Title: Proteins of the adult Astatotilapia calliptera testis (1 to 291 of 4080)

Testes of adult male Astatotilapia calliptera, a cichlid from the Lake Malawi region, were profiled by label-free mass spectrometry of whole-tissue lysates. The testis holds developing germ cells together with somatic Sertoli and steroid-producing Leydig cells. The study used this tissue to look for germline factors that silence transposable elements.

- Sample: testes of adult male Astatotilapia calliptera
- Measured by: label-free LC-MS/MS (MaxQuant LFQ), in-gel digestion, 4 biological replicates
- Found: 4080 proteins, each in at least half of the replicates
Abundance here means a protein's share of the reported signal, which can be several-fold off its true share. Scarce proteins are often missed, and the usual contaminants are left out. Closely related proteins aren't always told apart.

Rank	Id	Accession	Protein	Abundance (%)
1	porb	ENSACLP00000010539.1	NADPH--cytochrome P450 reductas	1.9
2	tfa	ENSACLP00000035582.1	transferrin	1.3
3	si:dkey-37o8.1	ENSACLP00000005251.1	elongation factor 1-al	1.1
4	uchl1	ENSACLP00000039099.1	ubiquitin C-terminal hydrolase	0.96
5	ENSACLP00000029413.1	ENSACLP00000029413.1		0.95
6	gsta.2	ENSACLP00000008780.1	glutathione S-transferase A2-	0.79
7	tubb2	ENSACLP00000031865.1	tubulin beta-2A chain-like	0.78
8	tagln	ENSACLP00000016526.1	transgelin	0.76
9	ENSACLP00000011212.1	ENSACLP00000011212.1	hemoglobin subunit alpha-A-like	0.72
10	tktb	ENSACLP00000012982.1	transketolase-like	0.68
11	cbr1	ENSACLP00000000044.1	carbonyl reductase	0.64
12	hpxa	ENSACLP00000031200.1	hemopexin-like	0.64
13	ephx5	ENSACLP00000037360.1	epoxide hydrolase 5	0.6
14	hsd3b1	ENSACLP00000025375.1	3 beta-hydroxysteroid dehydroge	0.59
15	p4hb	ENSACLP00000014978.1	prolyl 4-hydroxylase subunit beta	0.57
16	myh11a	ENSACLP00000024070.1	myosin, heavy chain 11a, smooth	0.57
17	ENSACLP00000037885.1	ENSACLP00000037885.1	uncharacterized oxidoreductase YjmC-like	0.56
18	cyp17a1	ENSACLP00000007200.1	steroid 17-alpha-hydroxylase	0.55
19	si:dkey-208k4.2	ENSACLP00000003045.1	P43 5S RNA-binding pro	0.55
20	gapdh	ENSACLP00000035477.1	glyceraldehyde-3-phosphate deh	0.55
21	ENSACLP00000023589.1	ENSACLP00000023589.1	hemoglobin subunit alpha-B-like	0.54
22	sult1st6	ENSACLP00000014747.1	sulfotransferase 1C1-like	0.52
23	hspd1	ENSACLP00000034918.1	heat shock protein family D (	0.52
24	gstt1a	ENSACLP00000000195.1	glutathione S-transferase th	0.52
25	hsp90b1	ENSACLP00000006955.1	heat shock protein 90 beta fa	0.51
26	nme2a	ENSACLP00000004604.1	NME/NM23 nucleoside diphosphat	0.5
27	ENSACLP00000036668.1	ENSACLP00000036668.1	cholesterol 24-hydroxylase-like	0.47
28	ENSACLP00000033298.1	ENSACLP00000033298.1	elongation factor 1-alpha	0.46
29	aldocb	ENSACLP00000032126.1	aldolase, fructose-bisphosph	0.45
30	pgrmc1	ENSACLP00000023496.1	progesterone receptor membran	0.45
31	gapdhs	ENSACLP00000031504.1	glyceraldehyde-3-phosphate d	0.44
32	hspa5	ENSACLP00000016109.1	endoplasmic reticulum chaperon	0.43
33	got2b	ENSACLP00000007000.1	glutamic-oxaloacetic transamina	0.43
34	ahcy	ENSACLP00000010859.1	adenosylhomocysteinase	0.43
35	ENSACLP00000016344.1	ENSACLP00000016344.1		0.41
36	pdia3	ENSACLP00000034520.1	protein disulfide isomerase fam	0.41
37	papss2a	ENSACLP00000022829.1	bifunctional 3-phosphoadeno	0.4
38	cyp11a2	ENSACLP00000024882.1	cholesterol side-chain cleava	0.39
39	cyb5r3	ENSACLP00000025691.1	NADH-cytochrome b5 reductase	0.39
40	ppiab	ENSACLP00000010879.1	peptidylprolyl isomerase Aa (c	0.36
41	mdh1aa	ENSACLP00000021187.1	malate dehydrogenase 1	0.36
42	vcp	ENSACLP00000003493.1	valosin containing protein	0.35
43	dync1h1	ENSACLP00000021785.1	dynein cytoplasmic 1 heavy	0.35
44	prdx2	ENSACLP00000022243.1	peroxiredoxin 2	0.33
45	flna	ENSACLP00000000615.1	filamin A, alpha (actin bindin	0.32
46	ENSACLP00000034886.1	ENSACLP00000034886.1	elongation factor 2-like	0.32
47	mb	ENSACLP00000013626.1	myoglobin-like	0.32
48	TMEM43	ENSACLP00000031199.1	transmembrane protein 43	0.31
49	glud1b	ENSACLP00000001767.1	glutamate dehydrogenase, mitoch	0.3
50	hsp90ab1	ENSACLP00000035743.1	heat shock protein 90 alph	0.3
51	ipo4	ENSACLP00000029182.1	importin 4	0.3
52	mdh2	ENSACLP00000028847.1	malate dehydrogenase 2, NAD (mi	0.3
53	ENSACLP00000030750.1	ENSACLP00000030750.1	lipocalin-like	0.29
54	tpi1b	ENSACLP00000036453.1	triosephosphate isomerase B	0.29
55	cnn1b	ENSACLP00000003486.1	calponin 1	0.28
56	ENSACLP00000031859.1	ENSACLP00000031859.1	L-lactate dehydrogenase B chain	0.28
57	GSTM3	ENSACLP00000001552.1	glutathione S-transferase Mu	0.27
58	ran	ENSACLP00000020703.1	RAN, member RAS oncogene family	0.27
59	vclb	ENSACLP00000010659.1	vinculin	0.27
60	psmc2	ENSACLP00000017620.1	proteasome 26S subunit, ATPase 2	0.27
61	hmgb2a	ENSACLP00000007201.1	high mobility group protein B2-	0.27
62	ENSACLP00000014707.1	ENSACLP00000014707.1	alcohol dehydrogenase class-3	0.27
63	ctsd	ENSACLP00000008898.1	cathepsin D	0.26
64	ENSACLP00000030104.1	ENSACLP00000030104.1		0.26
65	cfl1	ENSACLP00000027053.1	cofilin 1	0.25
66	YWHAB	ENSACLP00000010491.1	14-3-3 protein beta/alpha-A	0.24
67	ENSACLP00000016412.1	ENSACLP00000016412.1		0.24
68	tln1	ENSACLP00000027965.1	talin 1	0.24
69	SERPINA4	ENSACLP00000010680.1	serpin family A member 4	0.24
70	psma1	ENSACLP00000033062.1	proteasome 20S subunit alpha 1	0.23
71	ddx4	ENSACLP00000010878.1	DEAD-box helicase 4	0.23
72	ENSACLP00000008841.1	ENSACLP00000008841.1	glutathione S-transferase 3-like	0.23
73	pnp5a	ENSACLP00000022151.1	purine nucleoside phosphorylas	0.22
74	npepps	ENSACLP00000024565.1	aminopeptidase puromycin sens	0.21
75	ddx6	ENSACLP00000032748.1	DEAD-box helicase 6	0.21
76	mvp	ENSACLP00000024263.1	major vault protein	0.21
77	ENSACLP00000008733.1	ENSACLP00000008733.1	cofilin-2	0.21
78	cs	ENSACLP00000034208.1	citrate synthase	0.21
79	cndp2	ENSACLP00000017241.1	cytosolic non-specific dipepti	0.21
80	piwil1	ENSACLP00000021461.1	piwi like RNA-mediated gene s	0.21
81	rbp1.1	ENSACLP00000009639.1	retinol-binding protein 1-li	0.21
82	pgd	ENSACLP00000038002.1	phosphogluconate dehydrogenase	0.2
83	zgc:63587	ENSACLP00000016570.1	septin-2	0.2
84	calr3b	ENSACLP00000015702.1	calreticulin-like	0.2
85	hspe1	ENSACLP00000034954.1	MOB-like protein phocein	0.2
86	usp5	ENSACLP00000036995.1	ubiquitin specific peptidase 5	0.2
87	uba1	ENSACLP00000012696.1	ubiquitin like modifier activat	0.2
88	rack1	ENSACLP00000011808.1	guanine nucleotide-binding pro	0.2
89	ak1	ENSACLP00000013415.1	adenylate kinase 1	0.2
90	txnrd3	ENSACLP00000036249.1	thioredoxin reductase 1, cyto	0.2
91	YBX2	ENSACLP00000006595.1	Y-box binding protein 2	0.19
92	cct3	ENSACLP00000009640.1	chaperonin containing TCP1 sub	0.19
93	clgn	ENSACLP00000016814.1	calnexin-like	0.19
94	dldh	ENSACLP00000001913.1	dihydrolipoamide dehydrogenase	0.19
95	ENSACLP00000039872.1	ENSACLP00000039872.1	hemopexin-like	0.19
96	ENSACLP00000018275.1	ENSACLP00000018275.1		0.19
97	ENSACLP00000027096.1	ENSACLP00000027096.1		0.19
98	phb	ENSACLP00000002096.1	prohibitin	0.18
99	gmpr2	ENSACLP00000017454.1	GMP reductase 1-like	0.18
100	hspa8	ENSACLP00000006286.1	heat shock protein family A (Hs	0.18
101	fetub	ENSACLP00000036957.1	histidine-rich glycoprotein-lik	0.18
102	cct8	ENSACLP00000032366.1	chaperonin containing TCP1 sub	0.18
103	cct2	ENSACLP00000016052.1	chaperonin containing TCP1 subu	0.18
104	mtap	ENSACLP00000031350.1	methylthioadenosine phosphorylas	0.17
105	eef1g	ENSACLP00000021759.1	eukaryotic translation elongati	0.17
106	gstr	ENSACLP00000005345.1	glutathione S-transferase A-li	0.17
107	psmd2	ENSACLP00000021204.1	proteasome 26S subunit, non-AT	0.17
108	fabp3	ENSACLP00000028228.1	fatty acid-binding protein, he	0.17
109	cthl	ENSACLP00000000982.1	cystathionine gamma-lyase	0.16
110	pdia4	ENSACLP00000033167.1	protein disulfide isomerase fam	0.16
111	taldo1	ENSACLP00000018493.1	transaldolase 1	0.16
112	zgc:152830	ENSACLP00000017140.1	putative aminopeptidase	0.16
113	canx	ENSACLP00000024428.1	calnexin	0.16
114	pgk1	ENSACLP00000023583.1	phosphoglycerate kinase 1	0.16
115	cct5	ENSACLP00000034409.1	chaperonin containing TCP1 subu	0.16
116	zgc:110843	ENSACLP00000033386.1		0.16
117	yme1l1b	ENSACLP00000022807.1	ATP-dependent zinc metallop	0.16
118	CKMT1A	ENSACLP00000034426.1	creatine kinase U-type, mitoch	0.16
119	hadhab	ENSACLP00000012192.1	trifunctional enzyme subunit	0.16
120	gdi2	ENSACLP00000019409.1	rab GDP dissociation inhibitor beta	0.15
121	huwe1	ENSACLP00000006726.1	HECT, UBA and WWE domain conta	0.15
122	eno3	ENSACLP00000008154.1	beta-enolase	0.15
123	piwil2	ENSACLP00000030333.1	piwi like RNA-mediated gene sil	0.15
124	cct4	ENSACLP00000023306.1	chaperonin containing TCP1 subu	0.15
125	reep5	ENSACLP00000033662.1	receptor accessory protein 5	0.15
126	ENSACLP00000007338.1	ENSACLP00000007338.1	aldehyde dehydrogenase 2 family member	0.15
127	tdrd6	ENSACLP00000011270.1	tudor domain-containing prote	0.15
128	tcp1	ENSACLP00000030970.1	t-complex 1	0.15
129	gpia	ENSACLP00000031745.1	glucose-6-phosphate isomerase-like	0.15
130	rtn3	ENSACLP00000022306.1	reticulon-3-B-like	0.15
131	edc4	ENSACLP00000031594.1	enhancer of mRNA decapping 4	0.15
132	fabp7a	ENSACLP00000017081.1	fatty acid-binding protein, b	0.15
133	tdrd1	ENSACLP00000020738.1	tudor domain containing 1	0.15
134	sod1	ENSACLP00000002916.1	superoxide dismutase 1	0.15
135	me2	ENSACLP00000024714.1	malic enzyme 2	0.14
136	bcat2	ENSACLP00000033742.1	branched-chain-amino-acid aminot	0.14
137	pebp1	ENSACLP00000034411.1	phosphatidylethanolamine bindi	0.14
138	cap1	ENSACLP00000007352.1	CAP, adenylate cyclase-associate	0.14
139	ENSACLP00000035272.1	ENSACLP00000035272.1		0.14
140	npepl1	ENSACLP00000006274.1	aminopeptidase like 1	0.14
141	aco2	ENSACLP00000028324.1	aconitase 2	0.14
142	sort1a	ENSACLP00000009404.1	sortilin-like	0.14
143	ENSACLP00000013716.1	ENSACLP00000013716.1	14-3-3 protein zeta/delta-like	0.14
144	ganab	ENSACLP00000024007.1	glucosidase II alpha subunit	0.14
145	ATP5F1B	ENSACLP00000016517.1	ATP synthase subunit beta, m	0.14
146	anxa5b	ENSACLP00000039163.1	annexin A10	0.13
147	acat1	ENSACLP00000000941.1	acetyl-CoA acetyltransferase 1	0.13
148	psma8	ENSACLP00000032309.1	proteasome 20S subunit alpha	0.13
149	prdx1	ENSACLP00000018722.1	peroxiredoxin-1	0.13
150	apoa2	ENSACLP00000041075.1	apolipoprotein A-II	0.13
151	idh1	ENSACLP00000015536.1	isocitrate dehydrogenase (NADP(+	0.13
152	pepd	ENSACLP00000026963.1	peptidase D	0.13
153	psap	ENSACLP00000038504.1	prosaposin	0.13
154	GOT1	ENSACLP00000017657.1	aspartate aminotransferase, cyt	0.13
155	ENSACLP00000009832.1	ENSACLP00000009832.1	sex hormone binding globulin	0.13
156	ruvbl2	ENSACLP00000037038.1	RuvB like AAA ATPase 2	0.13
157	ENSACLP00000003783.1	ENSACLP00000003783.1		0.13
158	prdx5	ENSACLP00000013956.1	peroxiredoxin 5	0.13
159	st13	ENSACLP00000020766.1	ST13 Hsp70 interacting protein	0.13
160	mylka	ENSACLP00000015147.1	myosin, light chain kinase a	0.13
161	akr1b1.2	ENSACLP00000002692.1	aldose reductase-like	0.13
162	ppp2r1bb	ENSACLP00000027786.1	serine/threonine-protein ph	0.12
163	si:ch211-217a12.1	ENSACLP00000033046.1	glutamic--pyruvic	0.12
164	psmb5	ENSACLP00000030435.1	proteasome subunit beta type-5	0.12
165	sdha	ENSACLP00000031884.1	succinate dehydrogenase comple	0.12
166	pgam1b	ENSACLP00000031373.1	phosphoglycerate mutase 1	0.12
167	cct6a	ENSACLP00000010076.1	chaperonin containing TCP1 su	0.12
168	CNP	ENSACLP00000003688.1	2,3-cyclic nucleotide 3 phospho	0.12
169	stip1	ENSACLP00000014419.1	stress induced phosphoprotein	0.12
170	msna	ENSACLP00000011167.1	moesin	0.12
171	psmb1	ENSACLP00000013253.1	proteasome 20S subunit beta 1	0.12
172	actr1	ENSACLP00000029422.1	beta-centractin	0.12
173	ugdh	ENSACLP00000022913.1	UDP-glucose 6-dehydrogenase	0.12
174	tsn	ENSACLP00000030772.1	translin	0.12
175	atp5f1c	ENSACLP00000020701.1	ATP synthase F1 subunit gam	0.12
176	psma2	ENSACLP00000031973.1	proteasome 20S subunit alpha 2	0.12
177	pter	ENSACLP00000022340.1	phosphotriesterase related	0.12
178	ppib	ENSACLP00000035979.1	peptidylprolyl isomerase B	0.11
179	prdx4	ENSACLP00000027362.1	peroxiredoxin-4-like	0.11
180	cct7	ENSACLP00000030487.1	chaperonin containing TCP1, sub	0.11
181	psmb3	ENSACLP00000013657.1	proteasome 20S subunit beta 3	0.11
182	psmd1	ENSACLP00000039640.1	proteasome 26S subunit, non-A	0.11
183	cyb5r2	ENSACLP00000009986.1	NADH-cytochrome b5 reductase 2-l	0.11
184	si:dkey-71b5.7	ENSACLP00000026456.1	regulatory subunit o	0.11
185	gpd1c	ENSACLP00000015183.1	glycerol-3-phosphate dehydroge	0.11
186	ENSACLP00000033058.1	ENSACLP00000033058.1		0.11
187	psma3	ENSACLP00000008550.1	proteasome 20S subunit alpha 3	0.11
188	hspa8b	ENSACLP00000013710.1	heat shock protein family A	0.11
189	ENSACLP00000032918.1	ENSACLP00000032918.1	alcohol dehydrogenase 1-like	0.11
190	naxd	ENSACLP00000005719.1	NAD(P)HX dehydratase	0.11
191	WDR1	ENSACLP00000018912.1	WD repeat domain 1	0.1
192	psmb2	ENSACLP00000007504.1	proteasome 20S subunit beta 2	0.1
193	sept8b	ENSACLP00000010166.1	septin-8-A-like	0.1
194	ruvbl1	ENSACLP00000036316.1	RuvB like AAA ATPase 1	0.1
195	pygmb	ENSACLP00000011059.1	glycogen phosphorylase, muscle for	0.1
196	kpnb3	ENSACLP00000003170.1	importin 5	0.1
197	PHB2	ENSACLP00000034228.1	prohibitin-2-like	0.1
198	ddb1	ENSACLP00000018313.1	damage specific DNA binding protei	0.1
199	pfn2l	ENSACLP00000039418.1	profilin 2	0.1
200	sept6	ENSACLP00000002539.1	septin 6	0.1
201	anxa1a	ENSACLP00000016614.1	annexin A1	0.1
202	vps35	ENSACLP00000015525.1	VPS35 retromer complex component	0.1
203	ENSACLP00000022982.1	ENSACLP00000022982.1	14-3-3 protein epsilon-like	0.099
204	fabp11a	ENSACLP00000022820.1	fatty acid-binding protein,	0.098
205	ctsc	ENSACLP00000034770.1	cathepsin C	0.098
206	prdx6	ENSACLP00000018178.1	peroxiredoxin-6-like	0.097
207	copa	ENSACLP00000007263.1	coatomer protein complex subunit	0.097
208	sccpdha.1	ENSACLP00000014356.1	saccharopine dehydrogenase	0.096
209	yars1	ENSACLP00000006893.1	tyrosyl-tRNA synthetase 1	0.096
210	ENSACLP00000000805.1	ENSACLP00000000805.1	L-rhamnose-binding lectin SML-like	0.095
211	rpn1	ENSACLP00000027670.1	ribophorin I	0.095
212	atic	ENSACLP00000031240.1	5-aminoimidazole-4-carboxamide r	0.094
213	MYG1	ENSACLP00000026607.1	chromosome 5 C12orf10 homolog	0.094
214	vdac1	ENSACLP00000020688.1	voltage dependent anion chann	0.094
215	dlat	ENSACLP00000029847.1	dihydrolipoamide S-acetyltrans	0.094
216	pa2g4b	ENSACLP00000009020.1	proliferation-associated 2G4	0.094
217	cand1	ENSACLP00000016761.1	cullin associated and neddylat	0.093
218	vat1	ENSACLP00000002156.1	synaptic vesicle membrane protein	0.093
219	aifm1	ENSACLP00000011216.1	apoptosis inducing factor mitoch	0.093
220	cpvl	ENSACLP00000004991.1	carboxypeptidase vitellogenic l	0.093
221	ENSACLP00000036794.1	ENSACLP00000036794.1	cholesterol 24-hydroxylase-like	0.092
222	atp5po	ENSACLP00000010565.1	ATP synthase peripheral stalk	0.092
223	pccb	ENSACLP00000008954.1	propionyl-CoA carboxylase subu	0.091
224	esd	ENSACLP00000021722.1	esterase D	0.091
225	ENSACLP00000036809.1	ENSACLP00000036809.1	cholesterol 24-hydroxylase-like	0.091
226	ENSACLP00000037381.1	ENSACLP00000037381.1	cystatin-like	0.09
227	cltca	ENSACLP00000038253.1	clathrin, heavy chain a (Hc)	0.09
228	bpnt1	ENSACLP00000037449.1	3(2), 5-bisphosphate nucle	0.09
229	sept15	ENSACLP00000006398.1	septin-7-like	0.09
230	ppa1b	ENSACLP00000019219.1	inorganic pyrophosphatase-lik	0.09
231	psmd3	ENSACLP00000021830.1	proteasome 26S subunit, non-ATPase	0.09
232	aldh9a1b	ENSACLP00000018776.1	aldehyde dehydrogenase fam	0.089
233	ENSACLP00000028297.1	ENSACLP00000028297.1		0.089
234	dpysl3	ENSACLP00000018881.1	dihydropyrimidinase-related	0.089
235	PRPS1L1	ENSACLP00000007931.1	ribose-phosphate pyrophospho	0.089
236	sars1	ENSACLP00000013526.1	seryl-tRNA synthetase 1	0.088
237	echs1	ENSACLP00000009358.1	enoyl CoA hydratase, short ch	0.088
238	sod2	ENSACLP00000030837.1	superoxide dismutase 2	0.088
239	lgals9l3	ENSACLP00000032735.1	galectin-9-like	0.088
240	aldh7a1	ENSACLP00000028811.1	aldehyde dehydrogenase 7 family	0.088
241	RAD23B	ENSACLP00000011481.1	RAD23 homolog B, nucleotide e	0.087
242	pgm5	ENSACLP00000022957.1	phosphoglucomutase-like protein	0.087
243	ARHGDIA	ENSACLP00000012323.1	rho GDP-dissociation inhibit	0.087
244	bcap31	ENSACLP00000019013.1	B cell receptor associated prot	0.086
245	pkma	ENSACLP00000023559.1	pyruvate kinase PKM-like	0.086
246	ywhaqb	ENSACLP00000028061.1	14-3-3 protein zeta-like	0.086
247	scarb2a	ENSACLP00000030000.1	lysosome membrane protein 2	0.086
248	slc25a5	ENSACLP00000026332.1	ADP/ATP translocase 2	0.085
249	acaa2	ENSACLP00000016258.1	acetyl-CoA acyltransferase 2	0.085
250	rpsa	ENSACLP00000001370.1	ribosomal protein SA	0.085
251	flot1a	ENSACLP00000030270.1	flotillin-1	0.085
252	psmd12	ENSACLP00000003165.1	proteasome 26S subunit, non-AT	0.083
253	LSM14B	ENSACLP00000028995.1	protein LSM14 homolog B-B-lik	0.083
254	pcxb	ENSACLP00000032603.1	pyruvate carboxylase	0.083
255	PSMA4	ENSACLP00000018703.1	proteasome 20S subunit alpha 4	0.082
256	ENSACLP00000015649.1	ENSACLP00000015649.1		0.082
257	atp5pb	ENSACLP00000039211.1	ATP synthase peripheral stalk	0.081
258	hgd	ENSACLP00000033701.1	homogentisate 1,2-dioxygenase	0.08
259	aars1	ENSACLP00000032984.1	alanyl-tRNA synthetase 1	0.08
260	gsna	ENSACLP00000040034.1	gelsolin	0.08
261	apeh	ENSACLP00000013337.1	acylamino-acid-releasing enzym	0.08
262	calm1b	ENSACLP00000035079.1	calmodulin	0.08
263	rps10	ENSACLP00000001045.1	ribosomal protein S10	0.079
264	akr1a1b	ENSACLP00000040191.1	aldo-keto reductase family	0.079
265	eci1	ENSACLP00000038463.1	enoyl-CoA delta isomerase 1,	0.079
266	kpnb1	ENSACLP00000022254.1	karyopherin subunit beta 1	0.079
267	mri1	ENSACLP00000030126.1	methylthioribose-1-phosphate isome	0.079
268	psmd13	ENSACLP00000008708.1	proteasome 26S subunit, non-ATP	0.079
269	psmd6	ENSACLP00000022839.1	proteasome 26S subunit, non-AT	0.079
270	rps3	ENSACLP00000020299.1	ribosomal protein S3	0.078
271	ENSACLP00000018766.1	ENSACLP00000018766.1	FK506-binding protein 1-like	0.078
272	TST	ENSACLP00000016890.1	3-mercaptopyruvate sulfurtransfe	0.078
273	gusb	ENSACLP00000009634.1	beta-glucuronidase-like	0.078
274	ENSACLP00000040499.1	ENSACLP00000040499.1	cytochrome c	0.078
275	rps5	ENSACLP00000010699.1	ribosomal protein S5	0.078
276	aass	ENSACLP00000027374.1	aminoadipate-semialdehyde synth	0.078
277	gfpt1	ENSACLP00000013443.1	glutamine--fructose-6-phospha	0.077
278	psmd5	ENSACLP00000041446.1	proteasome 26S subunit, non-ATP	0.077
279	ENSACLP00000014795.1	ENSACLP00000014795.1	uncharacterized LOC113015239	0.077
280	atp5pd	ENSACLP00000038184.1	ATP synthase subunit d, mitoc	0.076
281	pdhb	ENSACLP00000008662.1	pyruvate dehydrogenase E1 beta	0.076
282	rps19	ENSACLP00000041111.1	40S ribosomal protein S19	0.076
283	txndc5	ENSACLP00000029488.1	thioredoxin domain containing	0.076
284	psmc4	ENSACLP00000017348.1	proteasome 26S subunit, ATPase	0.076
285	fubp1	ENSACLP00000009848.1	far upstream element (FUSE) bin	0.076
286	lmnb2	ENSACLP00000030593.1	lamin B2	0.076
287	gnmt	ENSACLP00000030408.1	glycine N-methyltransferase	0.075
288	psmc6	ENSACLP00000030866.1	proteasome 26S subunit, ATPas	0.075
289	rps12	ENSACLP00000016160.1	ribosomal protein S12	0.075
290	lmna	ENSACLP00000015248.1	lamin A/C	0.075
291	tars1	ENSACLP00000027409.1	threonyl-tRNA synthetase 1	0.074

Enzymes of steroid hormone synthesis stand out near the top: NADPH-cytochrome P450 reductase, cholesterol side-chain cleavage enzyme, 3-beta-hydroxysteroid dehydrogenase and steroid 17-alpha-hydroxylase, consistent with active Leydig cells. Transferrin, hemopexin and hemoglobin chains reflect blood in the tissue.